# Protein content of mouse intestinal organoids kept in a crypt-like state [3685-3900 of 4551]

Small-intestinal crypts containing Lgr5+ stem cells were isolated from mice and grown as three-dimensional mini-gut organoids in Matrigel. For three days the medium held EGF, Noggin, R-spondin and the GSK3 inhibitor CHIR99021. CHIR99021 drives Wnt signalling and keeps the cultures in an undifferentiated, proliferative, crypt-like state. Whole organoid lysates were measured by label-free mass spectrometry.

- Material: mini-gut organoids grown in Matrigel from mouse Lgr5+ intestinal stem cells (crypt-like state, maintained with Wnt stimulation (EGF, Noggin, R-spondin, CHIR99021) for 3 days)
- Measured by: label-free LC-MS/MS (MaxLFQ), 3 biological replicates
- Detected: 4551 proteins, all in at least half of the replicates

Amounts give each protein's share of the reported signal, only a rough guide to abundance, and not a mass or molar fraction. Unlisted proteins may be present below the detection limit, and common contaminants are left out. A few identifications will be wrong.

- Reep4	6.9 ppm
- Kdm5c	6.9 ppm
- Tbc1d13	6.9 ppm
- Kif22	6.8 ppm
- Slc35a1	6.8 ppm
- Grpel2	6.8 ppm
- Hs2st1	6.8 ppm
- Sigirr	6.8 ppm
- Gip	6.8 ppm
- Ubxn7	6.8 ppm
- Noxa1	6.8 ppm
- Sccpdh	6.8 ppm
- Bag5	6.8 ppm
- Ipo8	6.8 ppm
- Prrc2b	6.8 ppm
- Trmt5	6.8 ppm
- Brd8	6.8 ppm
- Smn1	6.8 ppm
- Siae	6.8 ppm
- Dtd1	6.8 ppm
- Ccdc127	6.8 ppm
- Hpf1	6.7 ppm
- Rrp8	6.7 ppm
- Hdhd2	6.7 ppm
- Wbp4	6.7 ppm
- Urb1	6.7 ppm
- Far2	6.7 ppm
- Vim	6.7 ppm
- Ercc6l	6.7 ppm
- Evi5	6.6 ppm
- Phf2	6.6 ppm
- Uaca	6.6 ppm
- Atg7	6.6 ppm
- Pex26	6.6 ppm
- Rpap1	6.6 ppm
- Ankrd28	6.6 ppm
- Msi1	6.6 ppm
- Rdh14	6.6 ppm
- Dennd4c	6.6 ppm
- Slc25a17	6.6 ppm
- Uevld	6.5 ppm
- Polr3b	6.5 ppm
- Gtf2b	6.5 ppm
- Slc12a8	6.5 ppm
- Trpm4	6.5 ppm
- Exoc2	6.5 ppm
- Cdk7	6.5 ppm
- Tma16	6.5 ppm
- Tmem45b	6.5 ppm
- Ppil4	6.5 ppm
- Golga1	6.5 ppm
- Rnase4	6.5 ppm
- Dpyd	6.5 ppm
- Selenot	6.5 ppm
- Dnajc19	6.5 ppm
- Nrbp1	6.5 ppm
- Unc119b	6.5 ppm
- Sppl2a	6.5 ppm
- Tbc1d17	6.5 ppm
- Kntc1	6.5 ppm
- Eri1	6.5 ppm
- Fbln1	6.4 ppm
- Camk2g	6.4 ppm
- Rngtt	6.4 ppm
- Ccdc9	6.4 ppm
- Eif2d	6.4 ppm
- Sra1	6.4 ppm
- Vrk2	6.4 ppm
- Lhpp	6.4 ppm
- Tfb1m	6.4 ppm
- Txnip	6.4 ppm
- Snf8	6.4 ppm
- Trappc11	6.4 ppm
- Tmem59	6.4 ppm
- Triobp	6.4 ppm
- Commd2	6.4 ppm
- Mfsd1	6.4 ppm
- Exoc7	6.3 ppm
- Adprs	6.3 ppm
- Aldh1l2	6.3 ppm
- Znf512	6.3 ppm
- Senp1	6.3 ppm
- Znfx1	6.3 ppm
- Kct2	6.3 ppm
- Arfgef2	6.3 ppm
- Srbd1	6.3 ppm
- Zc3hc1	6.3 ppm
- Sec14l2	6.3 ppm
- Ptdss1	6.3 ppm
- Drap1	6.2 ppm
- Ercc2	6.2 ppm
- Nusap1	6.2 ppm
- Ghrl	6.2 ppm
- Ca8	6.2 ppm
- Gpalpp1	6.2 ppm
- Retreg3	6.2 ppm
- Dcaf1	6.2 ppm
- Tigar	6.2 ppm
- Commd3	6.2 ppm
- Nubp1	6.2 ppm
- Serhl	6.2 ppm
- Pipox	6.2 ppm
- Spin1	6.1 ppm
- Ccnb1	6.1 ppm
- Gtf3c4	6.1 ppm
- Anapc4	6.1 ppm
- Sort1	6.1 ppm
- Babam1	6.1 ppm
- Heatr3	6.1 ppm
- Nbn	6.1 ppm
- Ltv1	6.1 ppm
- Ube2g2	6.1 ppm
- Cog3	6.1 ppm
- Yif1a	6.1 ppm
- Ccdc88c	6 ppm
- Rp2	6 ppm
- Tacc2	6 ppm
- Grtp1	6 ppm
- Steep1	6 ppm
- Nfyc	6 ppm
- Fnta	6 ppm
- Tmem176b	6 ppm
- Git1	6 ppm
- Hpdl	6 ppm
- Sugp1	6 ppm
- Atp9a	6 ppm
- Mmab	6 ppm
- Mark3/Mark1	5.9 ppm
- Lage3	5.9 ppm
- Arid5b	5.9 ppm
- Tmem19	5.9 ppm
- Dusp3	5.9 ppm
- Wnk2	5.9 ppm
- Gtf3c2	5.9 ppm
- Fam20b	5.9 ppm
- Stat6	5.9 ppm
- Wls	5.8 ppm
- Bco2	5.8 ppm
- Rictor	5.8 ppm
- Psmg2	5.8 ppm
- Ngef	5.8 ppm
- Gnl3l	5.8 ppm
- Mta3	5.8 ppm
- Inpp1	5.8 ppm
- Mtfp1	5.8 ppm
- Zfand6	5.8 ppm
- Lamb3	5.8 ppm
- Galnt6	5.8 ppm
- Kdm3a	5.7 ppm
- Cd2bp2	5.7 ppm
- Stx18	5.7 ppm
- Gatb	5.7 ppm
- Dffa	5.7 ppm
- Zc3h13	5.7 ppm
- Dnmt3a	5.6 ppm
- Kdm3b	5.6 ppm
- Tab1	5.6 ppm
- Ube2s	5.6 ppm
- Spart	5.6 ppm
- Fam91a1	5.6 ppm
- Slc25a32	5.6 ppm
- Parg	5.6 ppm
- Ifi35	5.6 ppm
- Cfb	5.6 ppm
- Cog6	5.6 ppm
- Cars2	5.6 ppm
- Znf687	5.6 ppm
- Dnm1	5.6 ppm
- Kpna6	5.6 ppm
- Strn3	5.5 ppm
- Gprin3	5.5 ppm
- Galnt12	5.5 ppm
- Yap1	5.5 ppm
- Nudt7	5.5 ppm
- Selenoo	5.5 ppm
- Fnbp4	5.5 ppm
- Rprd1a	5.5 ppm
- Timm10b	5.5 ppm
- Hmmr	5.5 ppm
- Pcsk9	5.5 ppm
- Afg1l	5.4 ppm
- Cnn2	5.4 ppm
- Rab3gap2	5.4 ppm
- Rprd2	5.4 ppm
- Gatd1	5.4 ppm
- Cpq	5.4 ppm
- Rwdd4	5.4 ppm
- Smug1	5.4 ppm
- Fcf1	5.4 ppm
- Dctn5	5.3 ppm
- Fsaf1	5.3 ppm
- Aagab	5.3 ppm
- Gpkow	5.3 ppm
- Cck	5.3 ppm
- Fdft1	5.3 ppm
- Shoc2	5.3 ppm
- Rmc1	5.3 ppm
- Cenpa	5.3 ppm
- Rcc1l	5.3 ppm
- Foxp1	5.3 ppm
- Atp8a1	5.2 ppm
- Ints10	5.2 ppm
- Vps37b	5.2 ppm
- Fntb	5.2 ppm
- Nqo2	5.2 ppm
- Fadd	5.2 ppm
- Txndc9	5.2 ppm
- Zfand5	5.2 ppm
- Arhgap12	5.2 ppm
- Syvn1	5.2 ppm
- Atxn3	5.2 ppm
- Tmem102	5.1 ppm
- Ints12	5.1 ppm
- Commd4	5.1 ppm
- Ric8a	5.1 ppm
- Srfbp1	5.1 ppm